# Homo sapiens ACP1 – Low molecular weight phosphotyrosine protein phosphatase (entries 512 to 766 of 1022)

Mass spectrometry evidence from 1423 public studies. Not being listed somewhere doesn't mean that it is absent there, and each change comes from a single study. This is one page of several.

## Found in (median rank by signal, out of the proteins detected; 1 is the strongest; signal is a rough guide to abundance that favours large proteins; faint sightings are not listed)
• PC-3 and PC-3M cells — no. 1000 of 2600 (1 study)
• HPAC cells — no. 990 of 2400 (3 studies, 900 to 2300)
• bone marrow mesenchymal stem cells — no. 1300 of 4000 (3 studies, 580 to 3900)
• paraganglioma — no. 1200 of 3500 (1 study)
• hepatocyte spheroids — no. 1100 of 3200 (3 studies, 1100 to 1200)
• H1792 cells — no. 1100 of 2900 (1 study)
• Capan-2 cells — no. 1200 of 3600 (2 studies, 1000 to 1400)
• THP-1 cells (Homo sapiens with Semliki Forest virus) — no. 1400 of 4900 (1 study)
• right atrium — no. 1500 of 5200 (2 studies, 1200 to 1800)
• SW480 and SW620 cells — no. 1200 of 3700 (1 study)
• lung microvascular endothelial cells — no. 1400 of 4600 (1 study)
• JJN-3 cells — no. 1900 of 8400 (1 study)
• rectal cancer — no. 1300 of 4000 (1 study)
• skin tumor — no. 1600 of 6500 (1 study)
• pancreatic tumor epithelium — no. 1200 of 3200 (1 study)
• lung — no. 1300 of 4000 (8 studies, middle half 1000 to 1700)
• OECM-1 cells — no. 1700 of 6700 (1 study)
• embryoid bodies — no. 1700 of 7200 (1 study)
• THP-1 cells (Homo sapiens with Mycobacterium marinum) — no. 1100 of 3100 (1 study)
• PEER cells — no. 1200 of 3400 (1 study)
• stem cell-derived cerebral organoids — no. 1500 of 5600 (1 study)
• BT40 cells — no. 1400 of 4600 (1 study)
• skin mast cells — no. 1100 of 2900 (1 study)
• ovary — no. 1200 of 3600 (2 studies, 1100 to 1400)
• LNCaP-abl cells — no. 900 of 1900 (1 study)
• enteroids — no. 1600 of 6300 (1 study)
• SK-N-BE(2) cells (Homo sapiens with Human alphaherpesvirus 3) — no. 1500 of 5600 (1 study)
• peripheral blood leukocytes — no. 1300 of 4100 (1 study)
• meningioma — no. 960 of 2100 (1 study)
• A549 cells (Homo sapiens with Simian adenovirus Y25 with Severe acute respiratory syndrome coronavirus 2) — no. 1700 of 6400 (1 study)
• Huh-7 Lunet cells — no. 1100 of 2700 (1 study)
• SUIT-2.028 cells — no. 870 of 1700 (1 study)
• Kasumi-1 cells — no. 1400 of 4500 (3 studies, 1100 to 1900)
• endometrial organoids — no. 680 of 1100 (1 study)
• hepatocyte-like cells — no. 1200 of 3300 (1 study)
• adrenal medulla — no. 1000 of 2400 (1 study)
• RKO cells — no. 1600 of 5600 (8 studies, middle half 1300 to 2000)
• SCC61 cells — no. 1200 of 3300 (1 study)
• maternal-fetal contact region — no. 730 of 1200 (1 study)
• inner annulus fibrosus — no. 660 of 970 (1 study)
• CD8+ T cell clones — no. 1100 of 2800 (1 study)
• B cells — no. 1100 of 2900 (3 studies, 750 to 4100)
• LX-2 cells — no. 1800 of 7300 (2 studies, 1200 to 2400)
• stem cell-derived cardiomyocyte aggregates — no. 1300 of 4000 (1 study)
• pancreatic tumor — no. 1500 of 5100 (4 studies, 940 to 2400)
• glioblastoma primary cells — no. 1200 of 3200 (1 study)
• HBEC3-KT cells — no. 1400 of 4600 (1 study)
• left ventricle myocardium — no. 1100 of 2700 (3 studies, 340 to 1600)
• skeletal muscle fibers — no. 1000 of 2300 (6 studies, 540 to 1600)
• type 2 skeletal muscle fibers — no. 930 of 1900 (1 study)
• cytotrophoblast progenitor cells — no. 1200 of 2900 (1 study)
• bone marrow mesenchymal progenitor cells — no. 1300 of 3500 (1 study)
• SaOS-2 cells — no. 1600 of 5400 (2 studies, 590 to 2600)
• NCI-H23 cells — no. 1600 of 5400 (2 studies, 480 to 2700)
• LM3 cells — no. 1600 of 5300 (1 study)
• K029A cells — no. 1800 of 6600 (1 study)
• SNU-423 cells — no. 1800 of 6600 (1 study)
• skin — no. 1100 of 2400 (12 studies, middle half 870 to 1400)
• ACH-3P cells — no. 1100 of 2600 (1 study)
• monocytes — no. 1200 of 2900 (4 studies, 880 to 1600)
• MCF7-TR cells — no. 1200 of 3100 (1 study)
• NBL-S cells — no. 1400 of 3900 (1 study)
• GP2d cells — no. 1700 of 6200 (1 study)
• colon mucosa — no. 1300 of 3700 (4 studies, 1300 to 1500)
• SK-N-SH cells (Homo sapiens with West Nile virus) — no. 1200 of 3200 (1 study)
• SUIT-2 cells — no. 1000 of 2300 (2 studies, 990 to 1100)
• glomerulus — no. 940 of 1800 (3 studies, 710 to 2300)
• A431/CCKBR cells — no. 1300 of 3500 (1 study)
• Panc 10.05 cells — no. 1600 of 5500 (1 study)
• melanoma tumor — no. 1200 of 2700 (1 study)
• kidney tubulointerstitium — no. 1800 of 6800 (1 study)
• soleus muscle — no. 1500 of 4700 (2 studies, 440 to 2600)
• A1847 cells — no. 1500 of 4400 (1 study)
• MD55A3 cells — no. 2000 of 7700 (1 study)
• SK-N-SH cells (Homo sapiens with Japanese encephalitis virus) — no. 1300 of 3200 (1 study)
• epiretinal membrane — no. 760 of 1200 (1 study)
• RPE1 cells — no. 1400 of 3800 (4 studies, 1300 to 3200)
• T47D cells — no. 1400 of 3800 (7 studies, 590 to 2600)
• RPTEC/TERT1 cells — no. 1300 of 3300 (2 studies, 1000 to 1500)
• BT-20 cells — no. 1700 of 6000 (2 studies, 510 to 3000)
• COR-L24 cells — no. 2100 of 8500 (1 study)
• N/TERT keratinocytes — no. 1500 of 4700 (1 study)
• Expi293F cells — no. 1300 of 3400 (1 study)
• pancreatic duct-like organoids — no. 1600 of 5200 (2 studies, 1300 to 1900)
• UM-UC-3 cells — no. 1500 of 4100 (2 studies, 1100 to 1800)
• H1688 cells — no. 1100 of 2200 (1 study)
• peripheral blood leukemia cells — no. 1700 of 5600 (3 studies, 1500 to 2900)
• Burkitt lymphoma tumor — no. 1600 of 4900 (1 study)
• cancer cell lines — no. 1900 of 6900 (2 studies, 1400 to 2500)
• naive pluripotent stem cells — no. 1500 of 4300 (1 study)
• granulosa cells — no. 1500 of 4000 (4 studies, 1300 to 2100)
• ileum — no. 1400 of 3500 (1 study)
• synovial fibroblasts — no. 1500 of 4100 (2 studies, 990 to 1900)
• SiHa cells (Homo sapiens with Human papillomavirus type 16) — no. 1400 of 3900 (1 study)
• pancreatic tumor stroma — no. 1000 of 1900 (1 study)
• skin fibroblasts — no. 1500 of 4400 (5 studies, 1300 to 1800)
• prostate — no. 1200 of 2500 (3 studies, 780 to 1200)
• pericytes (Homo sapiens with Severe acute respiratory syndrome coronavirus 2) — no. 1900 of 6500 (1 study)
• left atrium — no. 1700 of 5300 (1 study)
• epithelial cells — no. 1200 of 2900 (1 study)
• A549-hACE2 cells (Homo sapiens with Severe acute respiratory syndrome coronavirus 2) — no. 1900 of 6700 (1 study)
• cultured cancer cells — no. 2100 of 8300 (1 study)
• Calu-3 cells (Homo sapiens with Severe acute respiratory syndrome coronavirus 2) — no. 2000 of 7400 (4 studies, 670 to 3300)
• 143B cells — no. 1600 of 4500 (1 study)
• Hs68 cells — no. 800 of 1200 (1 study)
• Huh7 cells (Homo sapiens with Dengue virus) — no. 1000 of 1800 (1 study)
• MDA-MB-231 cells — no. 1600 of 4700 (34 studies, middle half 1000 to 2400)
• A549-hACE2 cells — no. 1900 of 6700 (1 study)
• embryo — no. 820 of 1200 (1 study)
• pancreatic stellate cells — no. 1200 of 2600 (2 studies, 580 to 1800)
• A-498 cells — no. 1700 of 5300 (2 studies, 940 to 2500)
• heart left ventricle — no. 1300 of 3100 (5 studies, 540 to 1800)
• pericytes (Homo sapiens with Human immunodeficiency virus 1 with Severe acute respiratory syndrome coronavirus 2) — no. 1900 of 6500 (1 study)
• alveoli — no. 890 of 1400 (1 study)
• endothelial cells — no. 1600 of 4300 (1 study)
• OMM2.3 cells — no. 1400 of 3300 (1 study)
• Calu-3 cells — no. 2100 of 7400 (2 studies, 750 to 3400)
• meibomian gland carcinoma cells — no. 1500 of 3800 (1 study)
• sensorimotor cortex — no. 1400 of 3200 (1 study)
• OKF6/TERT1 cells — no. 1600 of 4100 (1 study)
• tumor-associated macrophages — no. 1600 of 4700 (2 studies, 1400 to 1900)
• lymphoblastoid cells — no. 1500 of 3600 (2 studies, 1400 to 1500)
• myoblasts — no. 1300 of 2700 (2 studies, 1100 to 1400)
• GAMG cells — no. 2000 of 7000 (2 studies, 1200 to 2800)
• bladder cancer cell lines — no. 1700 of 4900 (1 study)
• podocytes — no. 1200 of 2400 (1 study)
• bone marrow mesenchymal stromal cells — no. 1700 of 4800 (2 studies, 1600 to 1800)
• 786-O cells — no. 1100 of 1900 (2 studies, 950 to 1200)
• RCC4 cells — no. 1900 of 6300 (1 study)
• CD3+ T cells — no. 1400 of 3100 (1 study)
• bile — no. 1100 of 2000 (2 studies, 1100 to 1200)
• HPNE cells — no. 1700 of 4900 (1 study)
• triple-negative breast cancer cells — no. 1200 of 2300 (1 study)
• SK-N-SH cells — no. 1400 of 3300 (1 study)
• myotubes — no. 1500 of 3500 (2 studies, 1000 to 1900)
• CFPAC-1 cells — no. 1200 of 2200 (2 studies, 1100 to 1200)
• OV81.2 cells — no. 2100 of 7200 (1 study)
• AML blasts — no. 1900 of 5800 (2 studies, 1700 to 2000)
• esophagus — no. 1700 of 4600 (4 studies, 1500 to 2300)
• middle temporal gyrus — no. 1400 of 3200 (1 study)
• amnion — no. 1100 of 2100 (1 study)
• dermal lymphatic endothelial cells — no. 1700 of 4600 (1 study)
• fibroblastic foci — no. 1300 of 2700 (1 study)
• NB1 cells — no. 2300 of 8300 (2 studies, 350 to 4300)
• TEX cells — no. 2100 of 6800 (1 study)
• premotor cortex — no. 1500 of 3700 (1 study)
• carotid atherosclerotic plaque — no. 1700 of 4400 (1 study)
• amniotic fluid cells — no. 1300 of 2700 (1 study)
• esophageal epithelium — no. 1300 of 2500 (1 study)
• bronchial epithelial cells (Homo sapiens with Severe acute respiratory syndrome coronavirus 2) — no. 1900 of 5400 (1 study)
• HFE cells — no. 1000 of 1700 (1 study)
• intermediate monocytes — no. 1600 of 4100 (1 study)
• GSC456 glioblastoma stem cells — no. 2100 of 7000 (1 study)
• HT-1080 cells — no. 1800 of 5000 (5 studies, 780 to 1900)
• decidua — no. 1100 of 1900 (1 study)
• RD cells (Homo sapiens with Enterovirus A71) — no. 1300 of 2600 (1 study)
• regulatory T cells — no. 1400 of 3100 (1 study)
• circulating osteoprogenitor cells — no. 1400 of 2900 (1 study)
• Hep3B2.1-7 cells — no. 2100 of 6600 (1 study)
• internal thoracic artery endothelial cells — no. 1400 of 3000 (1 study)
• TT cells — no. 2300 of 8100 (1 study)
• conventional CD4+ T cells — no. 1400 of 3000 (1 study)
• A673 cells — no. 2000 of 5900 (2 studies, 1600 to 2400)
• luminal progenitor cells — no. 2000 of 5800 (1 study)
• DKFZ-BT66 cells — no. 2000 of 5700 (1 study)
• placenta barrier model — no. 2200 of 7000 (1 study)
• ABC-1 cells — no. 1500 of 3300 (1 study)
• alveolar type 2 epithelial cells — no. 1300 of 2600 (1 study)
• bronchial epithelial cells (Homo sapiens with Severe acute respiratory syndrome-related coronavirus) — no. 1900 of 5400 (1 study)
• liver sinusoidal endothelial cells — no. 2200 of 6800 (1 study)
• MUTZ-3 cells — no. 1700 of 4200 (1 study)
• iPSC-derived endothelial cells — no. 2100 of 6700 (1 study)
• acute myeloid leukemia cells — no. 1700 of 4300 (1 study)
• retinal pigment epithelium — no. 2200 of 7100 (1 study)
• KBM-7 cells — no. 2300 of 7500 (1 study)
• 451Lu cells — no. 1700 of 4000 (1 study)
• MRC-5 cells (Homo sapiens with Simian adenovirus Y25 with Severe acute respiratory syndrome coronavirus 2) — no. 2000 of 5900 (1 study)
• SK-HEP-1 cells — no. 1600 of 3600 (1 study)
• H1944 cells — no. 1400 of 2700 (1 study)
• SCaBER cells — no. 2000 of 5400 (1 study)
• cancer-associated fibroblasts — no. 2200 of 6700 (2 studies, 1600 to 2800)
• uterine fluid — no. 1300 of 2400 (1 study)
• HFF-1 cells (Homo sapiens with Monkeypox virus) — no. 1500 of 3000 (1 study)
• iPSC-derived neural cells — no. 2500 of 8300 (1 study)
• entorhinal cortex — no. 1900 of 4800 (1 study)
• organotypic epidermis — no. 2200 of 6700 (1 study)
• neutrophils — no. 1500 of 3100 (4 studies, 1100 to 1800)
• ARPE-19 cells — no. 2200 of 6600 (2 studies, 710 to 3700)
• monocytes (Homo sapiens with Zika virus) — no. 1500 of 2800 (1 study)
• trophectoderm stem cells — no. 1500 of 3000 (1 study)
• CA1 region of hippocampus — no. 2000 of 5300 (1 study)
• CD34+ bone marrow cells — no. 1800 of 4100 (1 study)
• muscle-tendon tissue — no. 1500 of 3000 (1 study)
• myoblasts (Homo sapiens with Zika virus) — no. 1600 of 3300 (1 study)
• brown adipocytes — no. 1500 of 3100 (1 study)
• perirhinal cortex — no. 1900 of 4900 (1 study)
• dermal microvascular endothelial cells — no. 2300 of 6700 (2 studies, 1000 to 3500)
• iPSC-derived neuronal cells — no. 2400 of 7600 (1 study)
• kidney tubules — no. 2000 of 5000 (1 study)
• differentiated neural progenitor cells — no. 2100 of 5900 (1 study)
• visceral adipose tissue — no. 1300 of 2000 (2 studies, 830 to 1700)
• 92-1 cells — no. 1500 of 2900 (1 study)
• fibroblasts (Homo sapiens with human cytomegalovirus) — no. 2300 of 6600 (1 study)
• SNU-C5 cells (Homo sapiens with Escherichia coli) — no. 2700 of 9100 (1 study)
• spleen — no. 1600 of 3200 (1 study)
• OE33 cells — no. 1900 of 4600 (2 studies, 1800 to 2000)
• ERα-CALUX cells — no. 1900 of 4700 (1 study)
• Ishikawa cells — no. 2100 of 5400 (2 studies, 1000 to 3100)
• exocrine pancreas parenchyma — no. 1400 of 2500 (1 study)
• MRC-5 cells — no. 2000 of 4700 (2 studies, 1900 to 2000)
• testis — no. 1800 of 3900 (2 studies, 940 to 2600)
• NCI-H1568 cells — no. 2400 of 7200 (1 study)
• BxPC-3 cells — no. 1400 of 2400 (1 study)
• SNU-C5 cells — no. 2600 of 8000 (1 study)
• anus — no. 1500 of 2600 (1 study)
• dental pulp stem cells — no. 1900 of 4400 (1 study)
• THP-1 macrophages (Homo sapiens with Vaccinia virus) — no. 2500 of 7200 (1 study)
• adipose-derived stem cells — no. 1600 of 3100 (1 study)
• bone marrow plasma cells — no. 2100 of 4900 (2 studies, 990 to 3200)
• monocyte-derived dendritic cells — no. 1400 of 2100 (1 study)
• colorectal cancer organoids — no. 2000 of 4600 (4 studies, 570 to 3200)
• appendix — no. 1300 of 2000 (1 study)
• cultured adipocytes — no. 2300 of 6000 (1 study)
• HFFF-TERT fibroblasts — no. 2500 of 6900 (2 studies, 1900 to 3100)
• astrocytes (Homo sapiens with Severe acute respiratory syndrome coronavirus 2) — no. 2200 of 5600 (1 study)
• pericytes — no. 2400 of 6500 (1 study)
• NCH82 cells — no. 1500 of 2600 (1 study)
• HFFF-TERT fibroblasts (Homo sapiens with Vaccinia virus) — no. 2500 of 6900 (2 studies, 1900 to 3100)
• ascending colon — no. 1400 of 2300 (1 study)
• pancreatic stroma — no. 1400 of 2000 (1 study)
• temporal artery — no. 2000 of 4200 (1 study)
• HFF-1 cells (Homo sapiens with Human betaherpesvirus 5) — no. 2200 of 5100 (1 study)
• Tig120 fibroblasts — no. 1800 of 3500 (1 study)
• foreskin fibroblasts — no. 1700 of 3000 (3 studies, 1600 to 2500)
• NCI-H929 cells — no. 2800 of 8500 (1 study)
• bronchial epithelial cells — no. 2100 of 4600 (2 studies, 2000 to 2200)
• myospheres — no. 1500 of 2500 (1 study)
• craniopharyngioma — no. 1900 of 3600 (1 study)
• pancreatic neuroendocrine neoplasm — no. 2600 of 7000 (1 study)
• olfactory neuroepithelial cells — no. 1700 of 2900 (1 study)
• urine — no. 1500 of 2200 (2 studies, 1300 to 1600)
• SK-MEL-239 cells — no. 2200 of 4700 (1 study)
• adipocytes — no. 1900 of 3700 (2 studies, 1500 to 2300)
• urothelial tumor cells — no. 1900 of 3700 (1 study)
• metastatic tumor — no. 1400 of 2100 (1 study)
• NALM-6 cells — no. 2900 of 8100 (1 study)
• KYSE-270 cells — no. 2900 of 8300 (1 study)
• iris — no. 1700 of 2800 (1 study)
• tumor pericytes — no. 2400 of 5600 (1 study)
• UPMM3 cells — no. 1800 of 3200 (1 study)
• intestine — no. 1700 of 2600 (1 study)
• NUGC-4 cells — no. 1600 of 2300 (1 study)
• MKN cells — no. 1500 of 2200 (1 study)
• low-density neutrophils — no. 1900 of 3200 (1 study)
• HSC-6 cells — no. 1900 of 3200 (1 study)